## Sus scrofa PRKCD (Protein kinase C delta type) [I3LR85]

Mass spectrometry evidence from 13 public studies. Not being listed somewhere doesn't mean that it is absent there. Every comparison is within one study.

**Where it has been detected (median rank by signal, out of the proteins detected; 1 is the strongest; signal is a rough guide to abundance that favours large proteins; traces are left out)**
* proximal colon — rank 960 of 3500 (1 study)
* lung — rank 1100 of 4600 (1 study)
* lung — rank 1400 of 6100 (1 study)
* jejunum — rank 1000 of 3500 (1 study)
* stomach fundus — rank 910 of 2400 (1 study)
* stomach pylorus — rank 1100 of 3000 (1 study)
* distal colon — rank 1200 of 3200 (1 study)
* airway leukocytes — rank 1100 of 2400 (1 study)
* lung lower lobe — rank 1300 of 3200 (1 study)
* lung upper lobe — rank 1400 of 2900 (1 study)
* anterior pituitary cells — rank 2400 of 6400 (1 study)
* granulosa cells — rank 2000 of 4300 (1 study)
* peripheral blood mononuclear cells — rank 1800 of 2800 (1 study)
* duodenum — rank 2000 of 3500 (1 study)
* pancreatic ductal organoids — rank 3300 of 8300 (1 study)
* pituitary gland — rank 3500 of 6400 (1 study)
* endometrium — rank 3400 of 5100 (1 study)
* pancreas — rank 4300 of 6900 (1 study)

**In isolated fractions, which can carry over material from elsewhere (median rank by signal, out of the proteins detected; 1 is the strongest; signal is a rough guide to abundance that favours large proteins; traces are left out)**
* gastric parietal cells, tubulovesicles — rank 460 of 2400 (1 study)
* gastric parietal cells, stimulation-associated vesicles — rank 520 of 2400 (1 study)